Sorting and assembly machinery component 50 homolog (SAMM50), Homo sapiens (entries 1 to 238 of 953)

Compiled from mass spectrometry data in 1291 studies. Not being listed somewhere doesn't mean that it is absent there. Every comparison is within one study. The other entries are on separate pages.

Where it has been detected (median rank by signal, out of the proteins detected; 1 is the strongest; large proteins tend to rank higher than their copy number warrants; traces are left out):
- germinal vesicle oocytes: rank 160 of 6000 (1 study)
- occipital artery: rank 200 of 4200 (1 study)
- retinal pigment epithelium: rank 290 of 7100 (1 study)
- CA1 region of hippocampus: rank 320 of 5300 (1 study)
- blastocyst: rank 330 of 5800 (1 study)
- OV231 cells: rank 370 of 7200 (1 study)
- left ventricle: rank 320 of 5000 (5 studies, 140 to 450)
- temporal artery: rank 300 of 4200 (1 study)
- proximal tubular epithelial cells: rank 410 of 6400 (1 study)
- NCI-H660 cells: rank 510 of 9500 (1 study)
- RH36 cells: rank 350 of 4300 (1 study)
- kidney tubulointerstitium: rank 460 of 6800 (1 study)
- interventricular septum: rank 420 of 5400 (1 study)
- soleus muscle: rank 400 of 4700 (2 studies)
- myospheres: rank 290 of 2500 (1 study)
- N/TERT-1 keratinocytes: rank 490 of 6900 (1 study)
- left atrium: rank 450 of 5300 (1 study)
- left ventricle myocardium: rank 330 of 2700 (2 studies, 300 to 360)
- K029A cells: rank 530 of 6600 (1 study)
- cardiac organoids: rank 480 of 5200 (2 studies, 440 to 530)
- LGG275 astrocytoma cells: rank 490 of 5300 (1 study)
- bile duct: rank 470 of 4600 (1 study)
- valve interstitial cells: rank 610 of 7600 (1 study)
- BT12 cells: rank 340 of 2400 (1 study)
- vertebra bone marrow: rank 540 of 5400 (1 study)
- glioma stem cells: rank 640 of 7000 (3 studies, 490 to 1900)
- heart: rank 400 of 2800 (5 studies, 320 to 620)
- PEO1 cells: rank 610 of 6300 (1 study)
- MNT-1 cells: rank 590 of 5800 (2 studies, 440 to 730)
- SU.86.86 cells: rank 690 of 7900 (1 study)
- heart left ventricle: rank 430 of 3100 (5 studies, 300 to 720)
- entorhinal cortex: rank 550 of 4800 (1 study)
- midbrain organoids: rank 630 of 6300 (1 study)
- temporal cortex: rank 570 of 4800 (2 studies, 420 to 720)
- iPSC-derived cardiac cells: rank 680 of 6800 (1 study)
- right atrium: rank 600 of 5200 (2 studies, 560 to 630)
- KYSE-270 cells: rank 750 of 8300 (1 study)
- Purkinje cells: rank 490 of 3400 (1 study)
- myocardium: rank 450 of 2800 (1 study)
- SK-MEL-28 cells: rank 710 of 7000 (2 studies, 390 to 1000)
- adipocytes: rank 530 of 3700 (2 studies, 420 to 650)
- PSN1 cells: rank 830 of 8900 (1 study)
- type 2 skeletal muscle fibers: rank 380 of 1900 (1 study)
- type 1 skeletal muscle fibers: rank 380 of 1900 (1 study)
- D283 Med cells: rank 860 of 9600 (1 study)
- cerebral cortex: rank 650 of 5500 (5 studies, 360 to 890)
- imBMEP-A cells: rank 530 of 3500 (1 study)
- MKN45 cells: rank 450 of 2400 (1 study)
- cervical squamous cell carcinoma cells: rank 720 of 6300 (1 study)
- right atrial appendage: rank 570 of 3900 (1 study)
- jejunal enterocytes: rank 720 of 6200 (1 study)
- NUGC-4 cells: rank 440 of 2300 (1 study)
- MEG-01 cells: rank 800 of 7300 (2 studies, 670 to 920)
- Flp-In T-REx 293 cells: rank 850 of 8300 (1 study)
- left atrial appendage: rank 440 of 2200 (1 study)
- A549-hACE2 cells: rank 770 of 6700 (1 study)
- perirhinal cortex: rank 660 of 4900 (1 study)
- skeletal muscle fibers: rank 440 of 2200 (7 studies, 270 to 1100)
- iPSC-derived cardioids: rank 640 of 4600 (1 study)
- MDA-MB-231-LM2 cells: rank 710 of 5600 (1 study)
- adrenal gland: rank 760 of 6300 (3 studies, 630 to 1300)
- NCI-H23 cells: rank 710 of 5400 (2 studies, 420 to 1000)
- iPSC-derived microglia: rank 780 of 6500 (3 studies, 720 to 1300)
- A549-hACE2 cells (Homo sapiens with Severe acute respiratory syndrome coronavirus 2): rank 800 of 6700 (1 study)
- TT cells: rank 870 of 8100 (1 study)
- craniopharyngioma: rank 590 of 3600 (1 study)
- iris: rank 520 of 2800 (1 study)
- pancreatic cancer cells: rank 780 of 6300 (3 studies, 460 to 1500)
- liver spheroids: rank 600 of 3700 (2 studies, 560 to 640)
- differentiated neural progenitor cells: rank 760 of 5900 (1 study)
- iPSC-derived cardiomyocytes: rank 770 of 6000 (7 studies, 650 to 1600)
- OMM2.3 cells: rank 580 of 3300 (1 study)
- skeletal muscle: rank 460 of 2100 (17 studies, middle half 340 to 540)
- HSMM-C3 cells: rank 650 of 4100 (1 study)
- iPSC-derived neurons: rank 840 of 6800 (6 studies, 420 to 1600)
- oocytes: rank 450 of 1900 (1 study)
- cultured cancer cells: rank 940 of 8300 (1 study)
- gastric cancer cell lines: rank 890 of 7500 (1 study)
- lung adenocarcinoma cells: rank 870 of 7100 (2 studies, 810 to 930)
- OVCAR-8 cells: rank 830 of 6300 (2 studies, 580 to 1100)
- kidney tubular epithelial cells: rank 1000 of 9200 (1 study)
- DAOY cells: rank 810 of 5900 (2 studies, 700 to 920)
- premotor cortex: rank 640 of 3700 (1 study)
- OVCAR-3 cells: rank 990 of 8700 (2 studies, 510 to 1500)
- 2-cell embryo: rank 840 of 6100 (1 study)
- LS1034 cells: rank 960 of 7900 (1 study)
- naive pluripotent stem cells: rank 720 of 4300 (1 study)
- prefrontal cortex: rank 780 of 5000 (2 studies, 770 to 790)
- liver sinusoidal endothelial cells: rank 920 of 6800 (1 study)
- hepatic stellate cells: rank 900 of 6400 (1 study)
- CHME3 cells: rank 690 of 3800 (1 study)
- patient-derived tumoroids: rank 920 of 6600 (1 study)
- iPSC-derived podocytes: rank 660 of 3400 (1 study)
- HPAC cells: rank 880 of 6100 (1 study)
- Calu-3 cells: rank 980 of 7400 (2 studies, 960 to 990)
- LS180 cells: rank 1200 of 11000 (1 study)
- Ewing sarcoma xenograft tumors (Homo sapiens with Mus musculus): rank 850 of 5600 (1 study)
- Capan-2 cells: rank 800 of 4900 (1 study)
- EGI-1 cells: rank 870 of 5800 (1 study)
- skin tumor: rank 920 of 6500 (1 study)
- CD4+ CAR-T cells: rank 820 of 5100 (1 study)
- brainstem: rank 730 of 4000 (1 study)
- LN-229 cells: rank 620 of 2900 (1 study)
- colorectal cancer organoids: rank 920 of 6200 (3 studies, 640 to 1200)
- HL-60 cells: rank 790 of 4600 (6 studies, 490 to 1200)
- right ventricle myocardium: rank 600 of 2600 (1 study)
- WM239A cells: rank 990 of 7200 (1 study)
- Kasumi-1 cells: rank 850 of 5200 (2 studies, 670 to 1000)
- HMy2.C1R cells: rank 1000 of 7700 (1 study)
- SW620 cells: rank 960 of 6500 (5 studies, 890 to 2100)
- SK-MEL-2 cells: rank 960 of 6600 (1 study)
- SW1463 cells: rank 1100 of 8600 (1 study)
- KM12C cells: rank 980 of 6800 (1 study)
- U-87 MG cells: rank 860 of 5200 (4 studies, 300 to 1400)
- Huh7 cells (Homo sapiens with MERS coronavirus): rank 990 of 6900 (1 study)
- tumor pericytes: rank 900 of 5600 (1 study)
- OVSAHO cells: rank 850 of 5000 (1 study)
- OV81.2 cells: rank 1000 of 7200 (1 study)
- SKM-1 cells: rank 940 of 6000 (1 study)
- H441 cells: rank 1100 of 7600 (3 studies, 910 to 1600)
- jejunal mucosa: rank 990 of 6400 (1 study)
- TEX cells: rank 1000 of 6800 (1 study)
- NCI-H929 cells: rank 1100 of 8500 (1 study)
- BT-474 cells: rank 1100 of 7700 (2 studies, 450 to 1700)
- 1321N1 cells: rank 1300 of 11000 (1 study)
- HFE145 cells: rank 610 of 2400 (1 study)
- iPSC-derived neural cells: rank 1100 of 8300 (1 study)
- prostate tumor orthograft (Homo sapiens with Mus musculus): rank 680 of 3000 (1 study)
- KURAMOCHI cells: rank 890 of 5100 (1 study)
- microglia: rank 1100 of 7200 (1 study)
- kidney cortex: rank 860 of 4600 (2 studies, 690 to 1000)
- jejunal enteroids: rank 1000 of 6700 (1 study)
- cultured breast cell line: rank 1100 of 6900 (1 study)
- dentate gyrus: rank 900 of 4900 (1 study)
- medulloblastoma tumor: rank 1200 of 8300 (1 study)
- NB4 cells: rank 900 of 4900 (2 studies, 660 to 1200)
- Calu-3 cells (Homo sapiens with Severe acute respiratory syndrome coronavirus 2): rank 1100 of 7400 (4 studies, 1000 to 1600)
- A549 cells (Homo sapiens with Simian adenovirus Y25 with Severe acute respiratory syndrome coronavirus 2): rank 1000 of 6400 (1 study)
- pelvis bone marrow: rank 960 of 5500 (1 study)
- glioblastoma stem cells: rank 700 of 2900 (2 studies, 500 to 910)
- kidney: rank 740 of 3200 (7 studies, 470 to 1200)
- MIA PaCa-2 cells: rank 980 of 5600 (10 studies, middle half 870 to 1300)
- DU145 cells: rank 1000 of 6200 (2 studies, 1000 to 1100)
- SNU-C5 cells (Homo sapiens with Escherichia coli): rank 1200 of 9100 (1 study)
- enteroids: rank 1000 of 6300 (1 study)
- cardiac endothelial cells: rank 1200 of 8400 (1 study)
- KM12 cells: rank 980 of 5500 (2 studies, 510 to 1400)
- prostate: rank 900 of 4700 (2 studies, 740 to 1100)
- PLB-985 cells: rank 1000 of 5900 (1 study)
- decidua: rank 580 of 1900 (1 study)
- substantia nigra: rank 920 of 4800 (3 studies, 800 to 1100)
- kidney endothelial cells: rank 1200 of 8500 (1 study)
- LNCaP AI cells: rank 1100 of 6700 (1 study)
- NALM-6 cells: rank 1200 of 8100 (1 study)
- AC16 cells: rank 1100 of 6500 (2 studies, 900 to 1200)
- blood outgrowth endothelial cells: rank 1200 of 8300 (1 study)
- liver metastasis: rank 1100 of 7000 (1 study)
- UPMM2 cells: rank 740 of 3000 (1 study)
- ME-1 cells: rank 1000 of 5800 (1 study)
- muscle-tendon tissue: rank 740 of 3000 (1 study)
- prostate cancer cells: rank 1200 of 8400 (2 studies, 1200 to 1300)
- MFM223 and MDA-MB-231 cells: rank 1100 of 6900 (1 study)
- MKL-1 cells (Homo sapiens with Merkel cell polyomavirus): rank 850 of 3900 (1 study)
- limbal epithelial stem cells: rank 880 of 4100 (1 study)
- AMO-1 cells: rank 1000 of 5300 (1 study)
- bladder cancer cell lines: rank 960 of 4900 (1 study)
- lung endothelial cells: rank 1300 of 8500 (1 study)
- liver endothelial cells: rank 1300 of 8400 (1 study)
- LUHMES cells: rank 950 of 4700 (2 studies, 880 to 1000)
- brain endothelial cells: rank 1300 of 8500 (1 study)
- KM12SM cells: rank 1100 of 6700 (1 study)
- Hs 578T cells: rank 1100 of 5800 (1 study)
- DKFZ-BT66 cells: rank 1100 of 5700 (1 study)
- WaGa cells (Homo sapiens with Merkel cell polyomavirus): rank 900 of 4200 (1 study)
- glioblastoma cells: rank 1100 of 6400 (5 studies, 550 to 1700)
- organotypic epidermis: rank 1100 of 6700 (1 study)
- SNU-C5 cells: rank 1200 of 8000 (1 study)
- peripheral blood leukemia cells: rank 1100 of 5600 (3 studies, 1000 to 1100)
- ML-2 cells: rank 1100 of 5800 (1 study)
- GP2d cells: rank 1100 of 6200 (1 study)
- NCH82 cells: rank 720 of 2600 (1 study)
- CHP-212 cells: rank 620 of 1900 (1 study)
- iPSC-derived endothelial cells: rank 1200 of 6700 (1 study)
- UT-7 cells: rank 1100 of 5900 (1 study)
- pluripotent stem cells: rank 1100 of 5600 (1 study)
- cortical organoids: rank 980 of 4900 (4 studies, 760 to 1100)
- peripheral blood mononuclear cells: rank 1100 of 6100 (4 studies, 650 to 1800)
- cultured adipocytes: rank 1100 of 6000 (1 study)
- SaOS-2 cells: rank 1000 of 5400 (2 studies, 620 to 1500)
- thoracic aorta: rank 1200 of 6800 (1 study)
- acute myeloid leukemia cells: rank 930 of 4300 (1 study)
- primary hepatocytes: rank 1000 of 5400 (2 studies, 980 to 1100)
- CaOV3 cells: rank 1000 of 5000 (1 study)
- A673 cells: rank 1100 of 5900 (2 studies, 620 to 1600)
- brain: rank 960 of 4500 (4 studies, 440 to 1300)
- aortic endothelial cells: rank 1300 of 8600 (1 study)
- RD cells: rank 1300 of 7700 (2 studies, 520 to 2000)
- macrophages: rank 870 of 3600 (2 studies, 330 to 1400)
- TIG-3 cells: rank 1200 of 6700 (1 study)
- Panc 10.05 cells: rank 1100 of 5500 (1 study)
- medulloblastoma: rank 1300 of 7700 (2 studies, 1100 to 1400)
- parietal cortex: rank 880 of 3700 (1 study)
- HD-MB03 cells: rank 960 of 4300 (2 studies, 880 to 1000)
- iPSC-derived cardiomyocyte differentiation culture: rank 960 of 4400 (1 study)
- occipital cortex: rank 900 of 3800 (1 study)
- QH cells: rank 870 of 3500 (1 study)
- neuroblastoma cells: rank 910 of 3800 (1 study)
- cardiac microtissue: rank 850 of 3300 (1 study)
- mobilized peripheral blood CD34+ cells: rank 1300 of 8300 (1 study)
- HFFF-TERT fibroblasts (Homo sapiens with human cytomegalovirus): rank 1100 of 5800 (1 study)
- astrocytes (Homo sapiens with Human immunodeficiency virus 1 with Severe acute respiratory syndrome coronavirus 2): rank 1100 of 5600 (1 study)
- MEL202 R625G-DEG cells: rank 1300 of 7900 (1 study)
- RS4;11 cells: rank 1100 of 5800 (1 study)
- pancreatic β-like cell spheroids: rank 720 of 2400 (1 study)
- peripheral blood AML blasts: rank 1100 of 5500 (1 study)
- pheochromocytoma cells: rank 900 of 3600 (1 study)
- HEK293T cells (Homo sapiens with Severe acute respiratory syndrome coronavirus 2): rank 1100 of 5200 (1 study)
- cholangiocytes: rank 1300 of 7500 (1 study)
- retina: rank 960 of 4100 (2 studies, 660 to 1300)
- motor cortex: rank 830 of 3000 (1 study)
- leukemic stem/progenitor cells: rank 1300 of 7800 (1 study)
- UPMM3 cells: rank 850 of 3200 (1 study)
- KG-1 cells: rank 1200 of 6000 (1 study)
- skin organoid epidermis: rank 1300 of 7100 (1 study)
- cerebellum: rank 920 of 3700 (5 studies, 780 to 2400)
- UPMD2 cells: rank 850 of 3200 (1 study)
- COR-L24 cells: rank 1400 of 8500 (1 study)
- trophectoderm-like cells: rank 1400 of 8600 (1 study)
- SW480 cells: rank 1200 of 6700 (8 studies, middle half 1000 to 1700)
- RC-K8 cells: rank 1300 of 7800 (1 study)
- fibroblasts: rank 1100 of 5700 (6 studies, 1000 to 2000)
- ovarian tumor: rank 1300 of 7300 (3 studies, 1200 to 1300)
- GAMG cells: rank 1300 of 7000 (2 studies)
- A375 cells: rank 1200 of 6000 (13 studies, middle half 1100 to 1400)
- Huh7 cells: rank 1300 of 7300 (10 studies, middle half 970 to 1500)
- NT2-D1 cells: rank 1100 of 4800 (1 study)
- adrenal medulla: rank 750 of 2400 (1 study)
- colon goblet cells: rank 1300 of 6800 (1 study)